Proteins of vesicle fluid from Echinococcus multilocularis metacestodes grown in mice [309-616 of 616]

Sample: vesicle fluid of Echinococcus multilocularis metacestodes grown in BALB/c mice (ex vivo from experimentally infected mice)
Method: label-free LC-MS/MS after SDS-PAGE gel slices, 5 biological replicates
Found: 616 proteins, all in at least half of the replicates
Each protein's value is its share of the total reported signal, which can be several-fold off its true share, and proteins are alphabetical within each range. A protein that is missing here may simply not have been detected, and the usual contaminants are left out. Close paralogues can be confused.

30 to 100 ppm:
{"Gene": "EmuJ_000069900", "Protein": "Tubulin beta chain"}
{"Gene": "EmuJ_000105900", "Protein": "dynamin GTPase"}
{"Gene": "EmuJ_000107200", "Protein": "2 amino 3 ketobutyrate coenzyme A ligase"}
{"Gene": "EmuJ_000155600", "Protein": "Aldo keto reductase family 1 member B4"}
{"Gene": "EmuJ_000156500", "Protein": "Heterolocus tagous nuclear ribonucleoprotein k"}
{"Gene": "EmuJ_000193700", "Protein": "Annexin"}
{"Gene": "EmuJ_000212300", "Protein": "Tyrosine protein kinase otk"}
{"Gene": "EmuJ_000239200", "Protein": ""}
{"Gene": "EmuJ_000241900", "Protein": "Activator of 90 kDa heat shock protein ATPase"}
{"Gene": "EmuJ_000246500", "Protein": "Transforming protein RhoA"}
{"Gene": "EmuJ_000349500", "Protein": "Ras-related protein Rab-25"}
{"Gene": "EmuJ_000373050", "Protein": "RAB6A member RAS oncolocus tag family"}
{"Gene": "EmuJ_000393400", "Protein": "Alkaline phosphatase"}
{"Gene": "EmuJ_000421700", "Protein": "Adenylate kinase 2 mitochondrial"}
{"Gene": "EmuJ_000439300", "Protein": "Enhancer of zeste 1 ENX 2"}
{"Gene": "EmuJ_000458700", "Protein": "Small nuclear ribonucleoprotein Sm D2"}
{"Gene": "EmuJ_000486200", "Protein": "vesicle-fusing ATPase"}
{"Gene": "EmuJ_000490500", "Protein": "Nuclease sensitive element binding protein"}
{"Gene": "EmuJ_000519200", "Protein": "Succinate--CoA ligase [ADP-forming] subunit beta, mitochondrial"}
{"Gene": "EmuJ_000523100", "Protein": "Expressed conserved protein"}
{"Gene": "EmuJ_000524700", "Protein": "BRO1 domain containing protein BROX"}
{"Gene": "EmuJ_000529300", "Protein": "Protein transport protein SEC23"}
{"Gene": "EmuJ_000538400", "Protein": "Expressed conserved protein"}
{"Gene": "EmuJ_000576700", "Protein": "T-complex protein 1 subunit eta"}
{"Gene": "EmuJ_000585200", "Protein": ""}
{"Gene": "EmuJ_000597600", "Protein": ""}
{"Gene": "EmuJ_000635100", "Protein": ""}
{"Gene": "EmuJ_000638000", "Protein": ""}
{"Gene": "EmuJ_000647000", "Protein": ""}
{"Gene": "EmuJ_000653900", "Protein": ""}
{"Gene": "EmuJ_000670200", "Protein": ""}
{"Gene": "EmuJ_000677800", "Protein": ""}
{"Gene": "EmuJ_000683800", "Protein": "T-complex protein 1 subunit theta"}
{"Gene": "EmuJ_000689000", "Protein": "Polyadenylate-binding protein"}
{"Gene": "EmuJ_000689300", "Protein": "Galactose-1-phosphate uridylyltransferase"}
{"Gene": "EmuJ_000715100", "Protein": "Chloride intracellular channel 4"}
{"Gene": "EmuJ_000727100", "Protein": "Enoyl-[acyl-carrier-protein] reductase, mitochondrial"}
{"Gene": "EmuJ_000760400", "Protein": "Protein AHNAK2"}
{"Gene": "EmuJ_000772300", "Protein": "F-actin-capping protein subunit beta"}
{"Gene": "EmuJ_000792800", "Protein": "3 oxoacyl acyl carrier protein reductase"}
{"Gene": "EmuJ_000804400", "Protein": "Polypeptide"}
{"Gene": "EmuJ_000827550", "Protein": "Glycolipid transfer protein"}
{"Gene": "EmuJ_000827900", "Protein": "Malignant t cell amplified sequence 1"}
{"Gene": "EmuJ_000842900", "Protein": "Fgfr protein"}
{"Gene": "EmuJ_000849000", "Protein": "Spectrin beta chain"}
{"Gene": "EmuJ_000879900", "Protein": "Beta D xylosidase 2"}
{"Gene": "EmuJ_000920900", "Protein": "Myosin heavy chain"}
{"Gene": "EmuJ_000936900", "Protein": "Hematopoietic lineage cell specific protein"}
{"Gene": "EmuJ_000954000", "Protein": "Elongation factor 1 beta"}
{"Gene": "EmuJ_000961100", "Protein": "Slit 2 protein"}
{"Gene": "EmuJ_000981800", "Protein": "Hypoxia up-regulated protein 1"}
{"Gene": "EmuJ_000988100", "Protein": "Macrophage colony stimulating factor 1 receptor"}
{"Gene": "EmuJ_000989000", "Protein": "F-actin-capping protein subunit alpha"}
{"Gene": "EmuJ_000992700", "Protein": "Roundabout 2"}
{"Gene": "EmuJ_001080500", "Protein": "RNA binding protein 8A"}
{"Gene": "EmuJ_001107500", "Protein": "Phosphatidylinositol binding clathrin assembly"}
{"Gene": "EmuJ_001118900", "Protein": "Cysteine and histidine rich domain containing protein"}
{"Gene": "EmuJ_001122200", "Protein": "Vesicle associated membrane protein vamp"}
{"Gene": "EmuJ_001132500", "Protein": "Small ribosomal subunit protein RACK1"}
{"Gene": "EmuJ_001144800", "Protein": "Protein transport protein sec24c"}
{"Gene": "EmuJ_001166200", "Protein": "Talin 2"}
{"Gene": "EmuJ_001186200", "Protein": "peptidylprolyl isomerase"}
{"Gene": "EmuJ_001193600", "Protein": "RNA helicase"}
{"Gene": "EmuJ_001201000", "Protein": "Tegumental antigen"}

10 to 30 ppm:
{"Gene": "EmuJ_000071800", "Description": "Dynein light intermediate chain"}
{"Gene": "EmuJ_000078000", "Description": "Large ribosomal subunit protein uL2"}
{"Gene": "EmuJ_000086300", "Description": "Fras1 related extracellular matrix protein"}
{"Gene": "EmuJ_000088000", "Description": "Expressed conserved protein"}
{"Gene": "EmuJ_000089300", "Description": "Bone morpholocus tagtic protein antagonist noggin"}
{"Gene": "EmuJ_000091500", "Description": "RNA and export factor binding protein 2"}
{"Gene": "EmuJ_000093700", "Description": "Ubiquitin conjugating enzyme E2 D2"}
{"Gene": "EmuJ_000094300", "Description": "60S ribosomal protein L10"}
{"Gene": "EmuJ_000095700", "Description": "Ubiquitin carboxyl-terminal hydrolase"}
{"Gene": "EmuJ_000096900", "Description": "Tubulin polymerization promoting protein family"}
{"Gene": "EmuJ_000100200", "Description": "small monomeric GTPase"}
{"Gene": "EmuJ_000102600", "Description": "Elongation factor Tu"}
{"Gene": "EmuJ_000111500", "Description": "Annexin"}
{"Gene": "EmuJ_000121600", "Description": "DnaJ Hsp40 subfamily C member"}
{"Gene": "EmuJ_000129600", "Description": "Coatomer subunit gamma"}
{"Gene": "EmuJ_000140000", "Description": "Collagen alphaiv chain"}
{"Gene": "EmuJ_000149350", "Description": "Zinc phosphodiesterase elac protein 1"}
{"Gene": "EmuJ_000151300", "Description": "Ankyrin repeat domain containing protein"}
{"Gene": "EmuJ_000170000", "Description": "Ras GTPase activating protein binding protein 1"}
{"Gene": "EmuJ_000176200", "Description": "Transcription factor BTF3"}
{"Gene": "EmuJ_000179400", "Description": "Large ribosomal subunit protein uL22"}
{"Gene": "EmuJ_000181100", "Description": "Fascin 2"}
{"Gene": "EmuJ_000184100", "Description": "Sarcoplasmic calcium binding protein"}
{"Gene": "EmuJ_000204800", "Description": "Actin-related protein 2/3 complex subunit 4"}
{"Gene": "EmuJ_000205000", "Description": "Protocadherin 1"}
{"Gene": "EmuJ_000207000", "Description": "MAM"}
{"Gene": "EmuJ_000207100", "Description": "MAM"}
{"Gene": "EmuJ_000209600", "Description": "Histone H2A"}
{"Gene": "EmuJ_000217700", "Description": "Large ribosomal subunit protein uL18"}
{"Gene": "EmuJ_000222600", "Description": "Armadillo type fold"}
{"Gene": "EmuJ_000223600", "Description": "26S proteasome non-ATPase regulatory subunit 2"}
{"Gene": "EmuJ_000228600", "Description": "Ribosomal protein"}
{"Gene": "EmuJ_000240100", "Description": "AP complex subunit beta"}
{"Gene": "EmuJ_000248300", "Description": "glutamine--tRNA ligase"}
{"Gene": "EmuJ_000256300", "Description": "Mitotic checkpoint protein bub3"}
{"Gene": "EmuJ_000264700", "Description": "Bravo-like intracellular region"}
{"Gene": "EmuJ_000283100", "Description": "Hydroxymethylglutaryl-CoA synthase"}
{"Gene": "EmuJ_000290500", "Description": "Glioma pathogenesis protein 1"}
{"Gene": "EmuJ_000292600", "Description": "Actin protein 3B"}
{"Gene": "EmuJ_000302000", "Description": "Expressed protein"}
{"Gene": "EmuJ_000332000", "Description": "Glyoxylate reductase/hydroxypyruvate reductase"}
{"Gene": "EmuJ_000334500", "Description": "Uncharacterized protein"}
{"Gene": "EmuJ_000334550", "Description": "peptidylprolyl isomerase"}
{"Gene": "EmuJ_000359700", "Description": "Arp2/3 complex 34 kDa subunit"}
{"Gene": "EmuJ_000376600", "Description": "Serine hydroxymethyltransferase"}
{"Gene": "EmuJ_000378600", "Description": "U2 small nuclear ribonucleoprotein A"}
{"Gene": "EmuJ_000380100", "Description": "Sorting nexin 6"}
{"Gene": "EmuJ_000391700", "Description": "Low density lipoprotein receptor class A cysteine rich"}
{"Gene": "EmuJ_000413100", "Description": "V type proton ATPase subunit D"}
{"Gene": "EmuJ_000422600", "Description": "Succinate dehydrogenase [ubiquinone] flavoprotein subunit, mitochondrial"}
{"Gene": "EmuJ_000428500", "Description": "Small glutamine rich tetratricopeptide"}
{"Gene": "EmuJ_000429200", "Description": "Protein phosphatase 1 regulatory subunit 7"}
{"Gene": "EmuJ_000430500", "Description": "Small ribosomal subunit protein uS4"}
{"Gene": "EmuJ_000437500", "Description": "Alanine--tRNA ligase"}
{"Gene": "EmuJ_000460300", "Description": "16 kDa calcium binding protein"}
{"Gene": "EmuJ_000462900", "Description": "Caspase 3 apoptosis cysteine peptidase"}
{"Gene": "EmuJ_000471300", "Description": "Delta-aminolevulinic acid dehydratase"}
{"Gene": "EmuJ_000480600", "Description": "Small ribosomal subunit protein eS19"}
{"Gene": "EmuJ_000487400", "Description": "Inorganic pyrophosphatase"}
{"Gene": "EmuJ_000490900", "Description": "protein-synthesizing GTPase"}
{"Gene": "EmuJ_000492700", "Description": "Immunogenic protein"}
{"Gene": "EmuJ_000522800", "Description": "Serine/threonine-protein phosphatase"}
{"Gene": "EmuJ_000524600", "Description": "Fragile X mental retardation syndrome"}
{"Gene": "EmuJ_000526900", "Description": "Cytoskeleton associated protein CAP Gly"}
{"Gene": "EmuJ_000528900", "Description": "Actin depolymerizing factor"}
{"Gene": "EmuJ_000532000", "Description": "Eukaryotic translation initiation factor 3 subunit K"}
{"Gene": "EmuJ_000545600", "Description": "ATP-dependent RNA helicase"}
{"Gene": "EmuJ_000568600", "Description": "ribose-phosphate diphosphokinase"}
{"Gene": "EmuJ_000572800", "Description": "Cytidine deaminase"}
{"Gene": "EmuJ_000573900", "Description": "Myosin 2 essential light chain"}
{"Gene": "EmuJ_000580300", "Description": ""}
{"Gene": "EmuJ_000581100", "Description": ""}
{"Gene": "EmuJ_000582200", "Description": ""}
{"Gene": "EmuJ_000582900", "Description": ""}
{"Gene": "EmuJ_000598900", "Description": ""}
{"Gene": "EmuJ_000613800", "Description": ""}
{"Gene": "EmuJ_000617170", "Description": ""}
{"Gene": "EmuJ_000634800", "Description": ""}
{"Gene": "EmuJ_000641500", "Description": ""}
{"Gene": "EmuJ_000644800", "Description": ""}
{"Gene": "EmuJ_000645900", "Description": ""}
{"Gene": "EmuJ_000652300", "Description": ""}
{"Gene": "EmuJ_000666850", "Description": ""}
{"Gene": "EmuJ_000678900", "Description": "[heparan sulfate]-glucosamine N-sulfotransferase"}
{"Gene": "EmuJ_000689500", "Description": "WW domain binding protein 2"}
{"Gene": "EmuJ_000700700", "Description": "Ribosomal protein L3"}
{"Gene": "EmuJ_000702700", "Description": "T-complex protein 1 subunit beta"}
{"Gene": "EmuJ_000708500", "Description": "Epimerase family protein sdr39u1"}
{"Gene": "EmuJ_000717700", "Description": "T-complex protein 1 subunit epsilon"}
{"Gene": "EmuJ_000720100", "Description": "Small ribosomal subunit protein uS2"}
{"Gene": "EmuJ_000720500", "Description": "ATP synthase subunit alpha"}
{"Gene": "EmuJ_000738200", "Description": "Eukaryotic translation initiation factor 3"}
{"Gene": "EmuJ_000751300", "Description": "uridine/cytidine kinase"}
{"Gene": "EmuJ_000758000", "Description": "Alpha tocopherol transfer protein"}
{"Gene": "EmuJ_000762600", "Description": "Heterolocus tagous nuclear ribonucleoprotein A2"}
{"Gene": "EmuJ_000766600", "Description": "Peptidase inhibitor 16"}
{"Gene": "EmuJ_000774100", "Description": "UDP-N-acetylglucosamine diphosphorylase"}
{"Gene": "EmuJ_000780600", "Description": "PUR alpha protein"}
{"Gene": "EmuJ_000782400", "Description": "40S ribosomal protein S10"}
{"Gene": "EmuJ_000786200", "Description": "Ubiquitin fusion degradation protein 1"}
{"Gene": "EmuJ_000801200", "Description": "Eukaryotic peptide chain release factor subunit 1"}
{"Gene": "EmuJ_000801400", "Description": "Actin protein 2 B"}
{"Gene": "EmuJ_000807600", "Description": "Importin subunit beta 1"}
{"Gene": "EmuJ_000809400", "Description": "Ras gtpase"}
{"Gene": "EmuJ_000826700", "Description": "T-complex protein 1 subunit alpha"}
{"Gene": "EmuJ_000844100", "Description": "40S ribosomal protein S7"}
{"Gene": "EmuJ_000846700", "Description": "Protocadherin 11"}
{"Gene": "EmuJ_000851100", "Description": "RuvB-like helicase"}
{"Gene": "EmuJ_000856900", "Description": "Small ribosomal subunit protein uS15"}
{"Gene": "EmuJ_000860300", "Description": "Ribosomal protein l4"}
{"Gene": "EmuJ_000864950", "Description": "Proteasome subunit alpha type"}
{"Gene": "EmuJ_000872100", "Description": "T-complex protein 1 subunit gamma"}
{"Gene": "EmuJ_000873800", "Description": "Universal stress protein"}
{"Gene": "EmuJ_000875300", "Description": "Ubiquitin carboxyl-terminal hydrolase 7"}
{"Gene": "EmuJ_000878500", "Description": "Protocadherin 9"}
{"Gene": "EmuJ_000886700", "Description": "Small nuclear ribonucleoprotein Sm D3"}
{"Gene": "EmuJ_000887400", "Description": "60S ribosomal protein L7a"}
{"Gene": "EmuJ_000890800", "Description": "FERM domain containing protein 3"}
{"Gene": "EmuJ_000906800", "Description": "N ethylmaleimide sensitive factor attachment"}
{"Gene": "EmuJ_000909400", "Description": "T-complex protein 1 subunit delta"}
{"Gene": "EmuJ_000910700", "Description": "CLIP associating protein 1"}
{"Gene": "EmuJ_000911200", "Description": "Calpain A"}
{"Gene": "EmuJ_000922200", "Description": "Sorting nexin-3"}
{"Gene": "EmuJ_000925300", "Description": "Annexin"}
{"Gene": "EmuJ_000940500", "Description": "Dynein light chain"}
{"Gene": "EmuJ_000940900", "Description": "Dynein light chain"}
{"Gene": "EmuJ_000945000", "Description": "Protocadherin 1"}
{"Gene": "EmuJ_000958600", "Description": "Arginine:serine rich splicing factor"}
{"Gene": "EmuJ_000966000", "Description": "Proteasome inhibitor"}
{"Gene": "EmuJ_000969100", "Description": "AdamTS protein 3"}
{"Gene": "EmuJ_000971600", "Description": "non-specific serine/threonine protein kinase"}
{"Gene": "EmuJ_000975400", "Description": "Expressed conserved protein"}
{"Gene": "EmuJ_000981700", "Description": "Coatomer subunit epsilon"}
{"Gene": "EmuJ_000985500", "Description": "Twinfilin"}
{"Gene": "EmuJ_001002700", "Description": "protein disulfide-isomerase"}
{"Gene": "EmuJ_001004900", "Description": "Transgelin"}
{"Gene": "EmuJ_001006400", "Description": "Suppressor of G2 allele of SKP1"}
{"Gene": "EmuJ_001008100", "Description": "histidine--tRNA ligase"}
{"Gene": "EmuJ_001013400", "Description": "Tubulin--tyrosine ligase-like protein 9"}
{"Gene": "EmuJ_001023200", "Description": "cyclin-dependent kinase"}
{"Gene": "EmuJ_001025000", "Description": "Kinesin-like protein"}
{"Gene": "EmuJ_001035700", "Description": "Polypeptide N-acetylgalactosaminyltransferase"}
{"Gene": "EmuJ_001043900", "Description": "Endoplasmin"}
{"Gene": "EmuJ_001046200", "Description": "Subfamily S1A unassigned peptidase S01 family"}
{"Gene": "EmuJ_001047600", "Description": "Concanavalin A lectin glucanase"}
{"Gene": "EmuJ_001056750", "Description": "Coronin"}
{"Gene": "EmuJ_001060400", "Description": "Dynein light chain"}
{"Gene": "EmuJ_001065400", "Description": "Heat shock protein 70"}
{"Gene": "EmuJ_001076300", "Description": "Large ribosomal subunit protein uL6"}
{"Gene": "EmuJ_001077100", "Description": "Tetraspanin"}
{"Gene": "EmuJ_001078100", "Description": "Pyruvate kinase"}
{"Gene": "EmuJ_001080700", "Description": "Ubiquitin-fold modifier-conjugating enzyme 1"}
{"Gene": "EmuJ_001089800", "Description": "Large ribosomal subunit protein uL11"}
{"Gene": "EmuJ_001095000", "Description": "MACRO domain containing protein 2"}
{"Gene": "EmuJ_001096100", "Description": "EF hand domain containing protein"}
{"Gene": "EmuJ_001102500", "Description": "protein-serine/threonine phosphatase"}
{"Gene": "EmuJ_001106500", "Description": "Serine/threonine-protein phosphatase"}
{"Gene": "EmuJ_001116050", "Description": "Kinase"}
{"Gene": "EmuJ_001126400", "Description": "Sulfhydryl oxidase"}
{"Gene": "EmuJ_001128600", "Description": "ATP-dependent 6-phosphofructokinase"}
{"Gene": "EmuJ_001133800", "Description": "protein-tyrosine-phosphatase"}
{"Gene": "EmuJ_001138100", "Description": "U1 small nuclear ribonucleoprotein a"}
{"Gene": "EmuJ_001145700", "Description": "Malic enzyme"}
{"Gene": "EmuJ_001167300", "Description": "40S ribosomal protein S3"}
{"Gene": "EmuJ_001169400", "Description": "Purple acid phosphatase"}
{"Gene": "EmuJ_001177600", "Description": "ADP-ribosylation factor"}
{"Gene": "EmuJ_001188400", "Description": "Eukaryotic translation initiation factor 5"}

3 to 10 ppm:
{"Gene": "EmuJ_000068000", "Protein": "Eukaryotic translation initiation factor 3 subunit G"}
{"Gene": "EmuJ_000097500", "Protein": "Uridylate-specific endoribonuclease"}
{"Gene": "EmuJ_000100800", "Protein": "Expressed conserved protein"}
{"Gene": "EmuJ_000104300", "Protein": "Alpha adducin"}
{"Gene": "EmuJ_000149100", "Protein": "NECAP protein CG9132"}
{"Gene": "EmuJ_000151700", "Protein": "Pre-mRNA-processing-splicing factor 8"}
{"Gene": "EmuJ_000167100", "Protein": "Uracil phosphoribosyltransferase"}
{"Gene": "EmuJ_000170100", "Protein": "Expressed conserved protein"}
{"Gene": "EmuJ_000199900", "Protein": "RPE spondin"}
{"Gene": "EmuJ_000220500", "Protein": "Phospholipase B-like"}
{"Gene": "EmuJ_000225800", "Protein": "Papilin"}
{"Gene": "EmuJ_000226500", "Protein": "Galectin carbohydrate recognition domain"}
{"Gene": "EmuJ_000233100", "Protein": "Pyrroline-5-carboxylate reductase"}
{"Gene": "EmuJ_000243600", "Protein": "Annexin"}
{"Gene": "EmuJ_000245300", "Protein": "Reticulocalbin-3"}
{"Gene": "EmuJ_000252800", "Protein": "Ribosomal protein L15"}
{"Gene": "EmuJ_000256500", "Protein": "fumarate hydratase"}
{"Gene": "EmuJ_000262050", "Protein": "Granulins"}
{"Gene": "EmuJ_000294450", "Protein": "Pleckstrin homology domain-containing family A member 8"}
{"Gene": "EmuJ_000294500", "Protein": "SAP"}
{"Gene": "EmuJ_000297200", "Protein": "Eukaryotic translation initiation factor 3 subunit I"}
{"Gene": "EmuJ_000338600", "Protein": "Vesicle-fusing ATPase"}
{"Gene": "EmuJ_000358300", "Protein": "Pleckstrin y"}
{"Gene": "EmuJ_000360900", "Protein": "Cullin associated NEDD8 dissociated protein 1"}
{"Gene": "EmuJ_000361900", "Protein": "Tumor protein d52"}
{"Gene": "EmuJ_000363400", "Protein": "Cell adhesion molecule:down regulated by"}
{"Gene": "EmuJ_000412100", "Protein": "Neuroendocrine convertase 2"}
{"Gene": "EmuJ_000417200", "Protein": "FABP4"}
{"Gene": "EmuJ_000422400", "Protein": "Hemicentin 1"}
{"Gene": "EmuJ_000423300", "Protein": "Ng dimethylarginine dimethylaminohydrolase"}
{"Gene": "EmuJ_000436600", "Protein": "Transcription factor FAR1"}
{"Gene": "EmuJ_000446300", "Protein": "Large ribosomal subunit protein eL6"}
{"Gene": "EmuJ_000453900", "Protein": "Syndecan binding protein syntenin"}
{"Gene": "EmuJ_000465300", "Protein": "palmitoyl-protein hydrolase"}
{"Gene": "EmuJ_000478300", "Protein": "High density lipoprotein receptor hdl"}
{"Gene": "EmuJ_000482100", "Protein": ""}
{"Gene": "EmuJ_000502100", "Protein": "Eukaryotic translation initiation factor 2 subunit 2"}
{"Gene": "EmuJ_000524000", "Protein": "Expressed conserved protein"}
{"Gene": "EmuJ_000532700", "Protein": "Calmodulin-related protein"}
{"Gene": "EmuJ_000533700", "Protein": "Actin-related protein 2/3 complex subunit 5"}
{"Gene": "EmuJ_000587500", "Protein": ""}
{"Gene": "EmuJ_000595500", "Protein": ""}
{"Gene": "EmuJ_000607900", "Protein": ""}
{"Gene": "EmuJ_000632700", "Protein": ""}
{"Gene": "EmuJ_000675300", "Protein": ""}
{"Gene": "EmuJ_000687300", "Protein": "26S proteasome non ATPase regulatory subunit 7"}
{"Gene": "EmuJ_000715200", "Protein": "Chloride intracellular channel 4"}
{"Gene": "EmuJ_000751800", "Protein": "Folate receptor beta"}
{"Gene": "EmuJ_000795010", "Protein": "UDP glucose:glycoprotein glucosyltransferase 1"}
{"Gene": "EmuJ_000799300", "Protein": "Insulin growth factor binding"}
{"Gene": "EmuJ_000801600", "Protein": "rRNA 2'-O-methyltransferase fibrillarin"}
{"Gene": "EmuJ_000824100", "Protein": ""}
{"Gene": "EmuJ_000861700", "Protein": "Small ribosomal subunit protein uS17"}
{"Gene": "EmuJ_000872200", "Protein": "Ubiquitin domain containing protein UBFD1"}
{"Gene": "EmuJ_000876600", "Protein": "40S ribosomal protein S15"}
{"Gene": "EmuJ_000877900", "Protein": "40S ribosomal protein S6"}
{"Gene": "EmuJ_000879800", "Protein": "Prefoldin subunit 3"}
{"Gene": "EmuJ_000894300", "Protein": "Glyoxalase domain containing 4"}
{"Gene": "EmuJ_000931100", "Protein": "Squamous cell carcinoma antigen"}
{"Gene": "EmuJ_000956200", "Protein": "Pyruvate dehydrogenase E1 component subunit beta"}
{"Gene": "EmuJ_000959900", "Protein": "Glutamine synthetase"}
{"Gene": "EmuJ_000962200", "Protein": "Protocadherin 1"}
{"Gene": "EmuJ_000983300", "Protein": "Golgi phosphoprotein 3"}
{"Gene": "EmuJ_000999800", "Protein": "ES1 protein mitochondrial"}
{"Gene": "EmuJ_001028000", "Protein": "NIF3-like protein 1"}
{"Gene": "EmuJ_001092500", "Protein": "Arginine:serine rich splicing factor"}
{"Gene": "EmuJ_001114600", "Protein": "Exportin-2"}
{"Gene": "EmuJ_001122900", "Protein": "Large ribosomal subunit protein uL30"}
{"Gene": "EmuJ_001136300", "Protein": "RNA binding protein 12"}
{"Gene": "EmuJ_001158400", "Protein": "TonB box domain containing protein"}
{"Gene": "EmuJ_001174200", "Protein": "Zinc finger protein ZPR1"}
{"Gene": "EmuJ_001176700", "Protein": "Ras protein Rab 10"}
{"Gene": "EmuJ_001190500", "Protein": "26s protease regulatory subunit 6a"}

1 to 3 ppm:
{"Gene": "EmuJ_000234400", "Name": "Expressed conserved protein"}
{"Gene": "EmuJ_000264300", "Name": "Hypothetical transcript"}
{"Gene": "EmuJ_000340500", "Name": "Alpha-galactosidase"}
{"Gene": "EmuJ_000646900", "Name": ""}